PF3D7_0710600 (60S ribosomal protein L34), Plasmodium falciparum

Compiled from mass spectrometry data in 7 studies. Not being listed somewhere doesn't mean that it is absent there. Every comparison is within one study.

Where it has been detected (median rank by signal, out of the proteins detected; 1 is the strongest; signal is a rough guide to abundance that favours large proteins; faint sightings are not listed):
  cultured cells — no. 190 of 3500 (3 studies, 100 to 560)
  gametocytes — no. 290 of 4300 (1 study)
  asexual blood stage (Plasmodium falciparum with Homo sapiens) — no. 420 of 5900 (1 study)
  stage V gametocytes — no. 390 of 2300 (1 study)
  cultured cells (Plasmodium falciparum with Homo sapiens) — no. 770 of 2500 (1 study)

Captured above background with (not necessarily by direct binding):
  PfAP2-P-3HA pull-down vs control pull-down, in anti-HA immunoprecipitates from Plasmodium falciparum DiCre clone II3 parasites in human erythrocytes at 16 h post-invasion: 2.1× (n=3)